== CD630_02410 – phosphoserine phosphatase, Clostridioides difficile ==

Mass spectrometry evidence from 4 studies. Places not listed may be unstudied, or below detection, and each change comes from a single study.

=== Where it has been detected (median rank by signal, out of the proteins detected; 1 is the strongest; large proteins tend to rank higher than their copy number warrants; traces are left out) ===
- cultured cells | rank 390 of 1600 (3 studies, 370 to 440)
- cultured cells (Clostridioides difficile with Agathobacter rectalis) | rank 570 of 1700 (1 study)

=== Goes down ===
- spores vs vegetative cells [spores of Clostridioides difficile 630 vs vegetative cells of Clostridioides difficile 630 grown in culture]: 160× (n=3)